Title: Macaca mulatta NRXN3 (Neurexin-3)

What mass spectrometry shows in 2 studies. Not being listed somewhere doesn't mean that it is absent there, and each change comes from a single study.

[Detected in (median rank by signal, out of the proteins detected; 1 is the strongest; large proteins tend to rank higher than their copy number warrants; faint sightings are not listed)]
• cerebrospinal fluid [rank 240 of 750 (1 study)]
• frontal pole [rank 1600 of 6000 (1 study)]
• hippocampus [rank 1700 of 5800 (1 study)]
• superior temporal gyrus [rank 1700 of 6000 (1 study)]
• supramarginal gyrus [rank 1800 of 6200 (1 study)]
• hypothalamus [rank 1900 of 6100 (1 study)]